# Drosophila melanogaster Dmel\CG13658 (CHK domain-containing protein)

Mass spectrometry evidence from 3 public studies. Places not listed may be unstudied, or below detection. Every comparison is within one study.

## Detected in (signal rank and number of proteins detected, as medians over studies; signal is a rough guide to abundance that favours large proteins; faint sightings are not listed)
prepupa; no. 3700 of 6900 (1 study)

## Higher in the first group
P. entomophila infection (6 h) vs uninfected — dissected guts of adult male Drosophila melanogaster — 1.8× (n=5)
P. entomophila infection (16 h) vs uninfected — dissected guts of adult male Drosophila melanogaster — 2.2× (n=5)
P. entomophila infection (16 h) vs uninfected — dissected guts of adult female Drosophila melanogaster — 2.6× (n=5)

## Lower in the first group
heterozygous dilp1 mutation vs mtDNA mutator alone — whole third instar Drosophila melanogaster larvae — 2.7× (n=4)